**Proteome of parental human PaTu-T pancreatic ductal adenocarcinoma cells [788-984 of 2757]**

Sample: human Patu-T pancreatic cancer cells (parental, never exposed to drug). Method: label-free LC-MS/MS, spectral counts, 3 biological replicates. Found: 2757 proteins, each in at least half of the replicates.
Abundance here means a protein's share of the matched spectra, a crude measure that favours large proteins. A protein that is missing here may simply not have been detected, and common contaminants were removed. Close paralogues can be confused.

Secernin-1 (SCRN1) [Q12765]: 340 ppm; Mitochondrial import inner membrane translocase subunit TIM44 (TIMM44) [O43615]: 340 ppm; Galectin-1 (LGALS1) [P09382]: 340 ppm; SAP domain-containing ribonucleoprotein (SARNP) [P82979]: 340 ppm; Dynamin-like GTPase OPA1, mitochondrial (OPA1) [O60313]: 330 ppm; Proteasome subunit beta type-2 (PSMB2) [P49721]: 330 ppm; UBX domain-containing protein 1 (UBXN1) [Q04323]: 330 ppm; BOS complex subunit NCLN (NCLN) [Q969V3]: 330 ppm; CCR4-NOT transcription complex subunit 1 (CNOT1) [A5YKK6]: 330 ppm; NEDD8-activating enzyme E1 regulatory subunit (NAE1) [Q13564]: 330 ppm; Major vault protein (MVP) [Q14764]: 330 ppm; Ubiquitin carboxyl-terminal hydrolase 9X (USP9X) [Q93008]: 330 ppm; ATP synthase peripheral stalk subunit d, mitochondrial (ATP5PD) [O75947]: 330 ppm; C-Jun-amino-terminal kinase-interacting protein 4 (SPAG9) [O60271]: 330 ppm.
Protein diaphanous homolog 1 (DIAPH1) [O60610]: 330 ppm; Tumor protein D52 (TPD52) [P55327]: 330 ppm; Phosphatidylinositol-binding clathrin assembly protein (PICALM) [Q13492]: 330 ppm; Large ribosomal subunit protein eL21 (RPL21) [P46778]: 330 ppm; Protein ELYS (AHCTF1) [Q8WYP5]: 330 ppm; Lipoma-preferred partner (LPP) [Q93052]: 330 ppm; Medium-chain specific acyl-CoA dehydrogenase, mitochondrial (ACADM) [P11310]: 330 ppm; Histone deacetylase 2 (HDAC2) [Q92769]: 330 ppm; Flotillin-2 (FLOT2) [Q14254]: 330 ppm; eIF5-mimic protein 2 (BZW1) [Q7L1Q6]: 330 ppm; Leucine-rich repeat-containing protein 47 (LRRC47) [Q8N1G4]: 330 ppm; Dihydrolipoyllysine-residue succinyltransferase component of 2-oxoglutarate dehydrogenase complex, mitochondrial (DLST) [P36957]: 330 ppm; Histone H1.5 (H1-5) [P16401]: 330 ppm; Microtubule-associated protein 1B (MAP1B) [P46821]: 330 ppm.
Phenylalanine--tRNA ligase alpha subunit (FARSA) [Q9Y285]: 330 ppm; V-type proton ATPase catalytic subunit A (ATP6V1A) [P38606]: 330 ppm; Proteasome subunit alpha type-6 (PSMA6) [P60900]: 330 ppm; Peptidyl-prolyl cis-trans isomerase FKBP1A (FKBP1A) [P62942]: 320 ppm; TAR DNA-binding protein 43 (TARDBP) [Q13148]: 320 ppm; Eukaryotic translation initiation factor 1 (EIF1) [P41567]: 320 ppm; RNA-binding protein RO60 (RO60) [P10155]: 320 ppm; Dual E2 ubiquitin-conjugating enzyme/E3 ubiquitin-protein ligase BIRC6 (BIRC6) [Q9NR09]: 320 ppm; Ubiquitin conjugation factor E4 B (UBE4B) [O95155]: 320 ppm; Transducin beta-like protein 3 (TBL3) [Q12788]: 320 ppm; Anamorsin (CIAPIN1) [Q6FI81]: 320 ppm; Glyoxylate reductase/hydroxypyruvate reductase (GRHPR) [Q9UBQ7]: 320 ppm; TP53-binding protein 1 (TP53BP1) [Q12888]: 320 ppm; Small ribosomal subunit protein uS19 (RPS15) [P62841]: 320 ppm.
Carbonyl reductase [NADPH] 1 (CBR1) [P16152]: 320 ppm; pre-rRNA 2'-O-ribose RNA methyltransferase FTSJ3 (FTSJ3) [Q8IY81]: 320 ppm; Apoptosis inhibitor 5 (API5) [Q9BZZ5]: 320 ppm; Large ribosomal subunit protein eL19 (RPL19) [P84098]: 320 ppm; Coatomer subunit epsilon (COPE) [O14579]: 320 ppm; Nuclear transport factor 2 (NUTF2) [P61970]: 320 ppm; Dihydrolipoyl dehydrogenase, mitochondrial (DLD) [P09622]: 320 ppm; Actin-related protein 2/3 complex subunit 2 (ARPC2) [O15144]: 320 ppm; Pre-mRNA-processing factor 6 (PRPF6) [O94906]: 320 ppm; Radixin (RDX) [P35241]: 320 ppm; Rho GTPase-activating protein 1 (ARHGAP1) [Q07960]: 320 ppm; Peptidyl-prolyl cis-trans isomerase FKBP8 (FKBP8) [Q14318]: 320 ppm; Erlin-2 (ERLIN2) [O94905]: 320 ppm; Histone-binding protein RBBP4 (RBBP4) [Q09028]: 320 ppm.
E3 ubiquitin/ISG15 ligase TRIM25 (TRIM25) [Q14258]: 320 ppm; Hsp90 co-chaperone Cdc37 (CDC37) [Q16543]: 320 ppm; Dynein axonemal assembly factor 5 (DNAAF5) [Q86Y56]: 320 ppm; Glycylpeptide N-tetradecanoyltransferase 1 (NMT1) [P30419]: 320 ppm; Uridine 5'-monophosphate synthase (UMPS) [P11172]: 320 ppm; Eukaryotic translation initiation factor 3 subunit G (EIF3G) [O75821]: 310 ppm; Ribosome biogenesis protein WDR12 (WDR12) [Q9GZL7]: 310 ppm; Methylcrotonoyl-CoA carboxylase beta chain, mitochondrial (MCCC2) [Q9HCC0]: 310 ppm; Dipeptidyl peptidase 1 (CTSC) [P53634]: 310 ppm; Alkyldihydroxyacetonephosphate synthase, peroxisomal (AGPS) [O00116]: 310 ppm; Afadin (AFDN) [P55196]: 310 ppm; Zinc finger CCCH-type antiviral protein 1 (ZC3HAV1) [Q7Z2W4]: 310 ppm; Lipopolysaccharide-responsive and beige-like anchor protein (LRBA) [P50851]: 310 ppm; Hsc70-interacting protein (ST13) [P50502]: 310 ppm.
CCHC-type zinc finger nucleic acid binding protein (CNBP) [P62633]: 310 ppm; U2 snRNP-associated SURP motif-containing protein (U2SURP) [O15042]: 310 ppm; Signal recognition particle receptor subunit beta (SRPRB) [Q9Y5M8]: 310 ppm; Switch-associated protein 70 (SWAP70) [Q9UH65]: 310 ppm; NADH-cytochrome b5 reductase 3 (CYB5R3) [P00387]: 310 ppm; CUGBP Elav-like family member 1 (CELF1) [Q92879]: 310 ppm; Nucleoporin Nup37 (NUP37) [Q8NFH4]: 310 ppm; Hsp70-binding protein 1 (HSPBP1) [Q9NZL4]: 310 ppm; NAD(P)H dehydrogenase [quinone] 1 (NQO1) [P15559]: 310 ppm; Small ribosomal subunit protein uS15 (RPS13) [P62277]: 310 ppm; Cytosolic purine 5'-nucleotidase (NT5C2) [P49902]: 310 ppm; Large ribosomal subunit protein uL16 (RPL10) [P27635]: 310 ppm; Golgi resident protein GCP60 (ACBD3) [Q9H3P7]: 310 ppm; Band 4.1-like protein 2 (EPB41L2) [O43491]: 310 ppm.
Small nuclear ribonucleoprotein Sm D3 (SNRPD3) [P62318]: 310 ppm; Ubiquitin-conjugating enzyme E2 variant 1 (UBE2V1) [Q13404]: 310 ppm; Actin-related protein 2/3 complex subunit 5 (ARPC5) [O15511]: 310 ppm; Importin subunit alpha-7 (KPNA6) [O60684]: 310 ppm; Myosin regulatory light chain 12B (MYL12B/MYL12A) [O14950]: 310 ppm; Protein TFG (TFG) [Q92734]: 300 ppm; Cleavage stimulation factor subunit 2 (CSTF2) [P33240]: 300 ppm; Large ribosomal subunit protein eL43 (RPL37A) [P61513]: 300 ppm; Zyxin (ZYX) [Q15942]: 300 ppm; Eukaryotic peptide chain release factor GTP-binding subunit ERF3A (GSPT1) [P15170]: 300 ppm; PC4 and SFRS1-interacting protein (PSIP1) [O75475]: 300 ppm; Catechol O-methyltransferase (COMT) [P21964]: 300 ppm; Cohesin subunit SA-2 (STAG2) [Q8N3U4]: 300 ppm; Enoyl-CoA hydratase, mitochondrial (ECHS1) [P30084]: 300 ppm.
Glycogen phosphorylase, liver form (PYGL) [P06737]: 300 ppm; Pre-mRNA-splicing factor ATP-dependent RNA helicase DHX16 (DHX16) [O60231]: 300 ppm; Neurolysin, mitochondrial (NLN) [Q9BYT8]: 300 ppm; Probable ATP-dependent RNA helicase DDX6 (DDX6) [P26196]: 300 ppm; WD40 repeat-containing protein SMU1 (SMU1) [Q2TAY7]: 300 ppm; Glutamate-rich WD repeat-containing protein 1 (GRWD1) [Q9BQ67]: 300 ppm; SRSF protein kinase 1 (SRPK1) [Q96SB4]: 300 ppm; AP-2 complex subunit mu (AP2M1) [Q96CW1]: 300 ppm; ATP synthase peripheral stalk subunit b, mitochondrial (ATP5PB) [P24539]: 300 ppm; MARCKS-related protein (MARCKSL1) [P49006]: 300 ppm; Electrogenic aspartate/glutamate antiporter SLC25A13, mitochondrial (SLC25A13) [Q9UJS0]: 300 ppm; Dihydrolipoyllysine-residue acetyltransferase component of pyruvate dehydrogenase complex, mitochondrial (DLAT) [P10515]: 300 ppm; Fermitin family homolog 2 (FERMT2) [Q96AC1]: 300 ppm; 4-trimethylaminobutyraldehyde dehydrogenase (ALDH9A1) [P49189]: 300 ppm.
Pyruvate dehydrogenase E1 component subunit alpha, somatic form, mitochondrial (PDHA1) [P08559]: 300 ppm; TATA-binding protein-associated factor 2N (TAF15) [Q92804]: 300 ppm; Splicing factor 1 (SF1) [Q15637]: 300 ppm; NADH dehydrogenase [ubiquinone] iron-sulfur protein 3, mitochondrial (NDUFS3) [O75489]: 290 ppm; Nuclear ubiquitous casein and cyclin-dependent kinase substrate 1 (NUCKS1) [Q9H1E3]: 290 ppm; Chaperone Ric-8A (RIC8A) [Q9NPQ8]: 290 ppm; NPC intracellular cholesterol transporter 1 (NPC1) [O15118]: 290 ppm; U3 small nucleolar RNA-associated protein 4 homolog (UTP4) [Q969X6]: 290 ppm; G-rich sequence factor 1 (GRSF1) [Q12849]: 290 ppm; Ferritin light chain (FTL) [P02792]: 290 ppm; Hexokinase-2 (HK2) [P52789]: 290 ppm; Heterochromatin protein 1-binding protein 3 (HP1BP3) [Q5SSJ5]: 290 ppm; Bifunctional UDP-N-acetylglucosamine 2-epimerase/N-acetylmannosamine kinase (GNE) [Q9Y223]: 290 ppm; RNA-binding protein FXR2 (FXR2) [P51116]: 290 ppm.
UTP--glucose-1-phosphate uridylyltransferase (UGP2) [Q16851]: 290 ppm; 10 kDa heat shock protein, mitochondrial (HSPE1) [P61604]: 290 ppm; Protein-L-isoaspartate(D-aspartate) O-methyltransferase (PCMT1) [P22061]: 290 ppm; Inorganic pyrophosphatase 2, mitochondrial (PPA2) [Q9H2U2]: 290 ppm; Thyroid hormone receptor-associated protein 3 (THRAP3) [Q9Y2W1]: 290 ppm; Guanine nucleotide-binding protein G(I)/G(S)/G(T) subunit beta-2 (GNB2) [P62879]: 290 ppm; RNA-binding protein 4 (RBM4) [Q9BWF3]: 290 ppm; Serine/arginine-rich splicing factor 1 (SRSF1) [Q07955]: 290 ppm; Eukaryotic translation initiation factor 3 subunit J (EIF3J) [O75822]: 290 ppm; Pyrroline-5-carboxylate reductase 2 (PYCR2) [Q96C36]: 290 ppm; Glutathione synthetase (GSS) [P48637]: 290 ppm; Ribosome biogenesis protein BOP1 (BOP1) [Q14137]: 290 ppm; Nicotinamide phosphoribosyltransferase (NAMPT) [P43490]: 290 ppm; RNA polymerase II-associated protein 3 (RPAP3) [Q9H6T3]: 290 ppm.
RUN and FYVE domain-containing protein 1 (RUFY1) [Q96T51]: 290 ppm; Nucleoplasmin-3 (NPM3) [O75607]: 290 ppm; Cell division cycle protein 27 homolog (CDC27) [P30260]: 290 ppm; YTH domain-containing family protein 2 (YTHDF2) [Q9Y5A9]: 280 ppm; Succinyl-CoA:3-ketoacid coenzyme A transferase 1, mitochondrial (OXCT1) [P55809]: 280 ppm; Stathmin (STMN1) [P16949]: 280 ppm; Tropomodulin-3 (TMOD3) [Q9NYL9]: 280 ppm; Ras-related protein Rab-5C (RAB5C) [P51148]: 280 ppm; Low molecular weight phosphotyrosine protein phosphatase (ACP1) [P24666]: 280 ppm; Bcl-2-associated transcription factor 1 (BCLAF1) [Q9NYF8]: 280 ppm; Nuclear factor of activated T-cells 5 (NFAT5) [O94916]: 280 ppm; Replication protein A 70 kDa DNA-binding subunit (RPA1) [P27694]: 280 ppm; UDP-glucose 4-epimerase (GALE) [Q14376]: 280 ppm; WASH complex subunit 2A (WASHC2A) [Q641Q2]: 280 ppm.
Nuclear factor of activated T-cells, cytoplasmic 2 (NFATC2) [Q13469]: 280 ppm; ATP-dependent DNA helicase Q1 (RECQL) [P46063]: 280 ppm; Y-box-binding protein 3 (YBX3) [P16989]: 280 ppm; Aldo-keto reductase family 1 member A1 (AKR1A1) [P14550]: 280 ppm; Hypoxanthine-guanine phosphoribosyltransferase (HPRT1) [P00492]: 280 ppm; Glutamate--cysteine ligase regulatory subunit (GCLM) [P48507]: 280 ppm; Partner of Y14 and mago (PYM1) [Q9BRP8]: 280 ppm; EH domain-containing protein 4 (EHD4) [Q9H223]: 280 ppm; AH receptor-interacting protein (AIP) [O00170]: 280 ppm; Ataxin-2 (ATXN2) [Q99700]: 280 ppm; Nucleolar protein 6 (NOL6) [Q9H6R4]: 280 ppm; Dynein light chain Tctex-type 1 (DYNLT1) [P63172]: 280 ppm; Insulin-like growth factor 2 mRNA-binding protein 3 (IGF2BP3) [O00425]: 280 ppm; Small ribosomal subunit protein eS24 (RPS24) [P62847]: 280 ppm.
26S proteasome non-ATPase regulatory subunit 14 (PSMD14) [O00487]: 280 ppm; Prothymosin alpha (PTMA) [P06454]: 280 ppm; DnaJ homolog subfamily C member 8 (DNAJC8) [O75937]: 280 ppm; Ras-related protein Rab-14 (RAB14) [P61106]: 280 ppm; YTH domain-containing family protein 3 (YTHDF3) [Q7Z739]: 280 ppm; Pleiotropic regulator 1 (PLRG1) [O43660]: 280 ppm; Selenide, water dikinase 1 (SEPHS1) [P49903]: 280 ppm; Enoyl-CoA delta isomerase 1, mitochondrial (ECI1) [P42126]: 280 ppm; UDP-N-acetylglucosamine--peptide N-acetylglucosaminyltransferase 110 kDa subunit (OGT) [O15294]: 280 ppm; Tetratricopeptide repeat protein 1 (TTC1) [Q99614]: 280 ppm; SWI/SNF-related matrix-associated actin-dependent regulator of chromatin subfamily E member 1 (SMARCE1) [Q969G3]: 270 ppm; Cullin-4B (CUL4B) [Q13620]: 270 ppm; Zinc finger CCCH domain-containing protein 14 (ZC3H14) [Q6PJT7]: 270 ppm; Beta-hexosaminidase subunit beta (HEXB) [P07686]: 270 ppm.
Large ribosomal subunit protein eL22 (RPL22) [P35268]: 270 ppm; Non-histone chromosomal protein HMG-14 (HMGN1) [P05114]: 270 ppm; Eukaryotic translation initiation factor 3 subunit H (EIF3H) [O15372]: 270 ppm; Vacuolar protein sorting-associated protein VTA1 homolog (VTA1) [Q9NP79]: 270 ppm; FH1/FH2 domain-containing protein 1 (FHOD1) [Q9Y613]: 270 ppm; Heterogeneous nuclear ribonucleoprotein H2 (HNRNPH2) [P55795]: 270 ppm; Cell division cycle and apoptosis regulator protein 1 (CCAR1) [Q8IX12]: 270 ppm; PRKC apoptosis WT1 regulator protein (PAWR) [Q96IZ0]: 270 ppm; Ribosome biogenesis regulatory protein homolog (RRS1) [Q15050]: 270 ppm; Thimet oligopeptidase (THOP1) [P52888]: 270 ppm; Serine/threonine-protein kinase 26 (STK26) [Q9P289]: 270 ppm; Dual specificity mitogen-activated protein kinase kinase 2 (MAP2K2) [P36507]: 270 ppm; DnaJ homolog subfamily C member 7 (DNAJC7) [Q99615]: 270 ppm; Cyclin-dependent kinase 2 (CDK2) [P24941]: 270 ppm.
ATP-dependent clpX-like chaperone, mitochondrial (CLPX) [O76031]: 270 ppm.